**Iars Isoleucine-tRNA synthetase (Predicted), Rattus norvegicus**

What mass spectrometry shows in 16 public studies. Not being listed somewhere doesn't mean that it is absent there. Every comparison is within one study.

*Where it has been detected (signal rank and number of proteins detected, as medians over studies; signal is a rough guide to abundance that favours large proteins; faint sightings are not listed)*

heart primordium  #220 of 7200 (1 study)
primitive heart tube  #270 of 7100 (1 study)
Sertoli cells  #290 of 4400 (1 study)
neurointermediate lobe of pituitary  #470 of 7400 (2 studies, 400 to 540)
spermatocytes  #420 of 4300 (1 study)
spermatids  #450 of 4200 (1 study)
right atrium  #540 of 5700 (1 study)
left atrium  #550 of 5600 (1 study)
left ventricle  #670 of 5400 (1 study)
oligodendrocyte precursor cells  #540 of 3400 (1 study)
heart left ventricle  #540 of 3300 (2 studies, 420 to 660)
right ventricle  #780 of 5300 (1 study)
thymus  #730 of 3800 (1 study)
heart  #1100 of 5500 (2 studies, 580 to 1700)
R28 cells  #1000 of 4200 (1 study)
C6 cells  #450 of 770 (1 study)
PC12 cells  #1000 of 3600 (1 study)
colon  #1200 of 1800 (1 study)

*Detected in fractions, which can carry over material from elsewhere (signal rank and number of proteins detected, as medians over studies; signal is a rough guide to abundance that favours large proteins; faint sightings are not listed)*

L6 myoblasts, membranes  #600 of 6200 (1 study)

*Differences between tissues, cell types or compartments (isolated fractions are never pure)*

Rattus norvegicus | C6 glioma cells vs astrocytes | 1.5-fold higher (n=11)